# rpmH (Large ribosomal subunit protein bL34), Bacteroides thetaiotaomicron [Q8A1F6]

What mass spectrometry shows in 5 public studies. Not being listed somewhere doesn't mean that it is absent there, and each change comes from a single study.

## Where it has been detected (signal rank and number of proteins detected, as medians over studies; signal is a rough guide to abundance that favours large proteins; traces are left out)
- cultured cells	no. 460 of 1900 (3 studies, 50 to 900)
- cultured cells (Bacteroides thetaiotaomicron with Agathobacter rectalis)	no. 870 of 2000 (1 study)

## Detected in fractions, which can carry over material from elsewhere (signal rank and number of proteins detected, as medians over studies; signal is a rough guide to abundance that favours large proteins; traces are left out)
- cultured cells, membranes	no. 690 of 3200 (1 study)

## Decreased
- egg-white protein vs glucose as sole carbon source — Bacteroides thetaiotaomicron VPI-5482 cultures in minimal medium — 2.2-fold (n=3)
- mucin vs glucose as sole carbon source — Bacteroides thetaiotaomicron VPI-5482 cultures in minimal medium — 1.8-fold (n=3)
- soy protein vs glucose as sole carbon source — Bacteroides thetaiotaomicron VPI-5482 cultures in minimal medium — 2.1-fold (n=3)
- egg-white protein vs yeast protein as sole carbon source — Bacteroides thetaiotaomicron VPI-5482 cultures in minimal medium — 1.8-fold (n=4)
- bamH deletion vs wild type — total membrane fraction of Bacteroides thetaiotaomicron VPI-5482 cultured anaerobically in rich medium — 1.7-fold (n=3)
- co-culture with Agathobacter rectalis vs mono-culture — Bacteroides thetaiotaomicron grown anaerobically in mGAM medium — 2.7-fold (n=4)
- ppGpp0 in rokA deletion vs rokA deletion alone — whole cells of Bacteroides thetaiotaomicron VPI-5482 — 1.8-fold (n=5)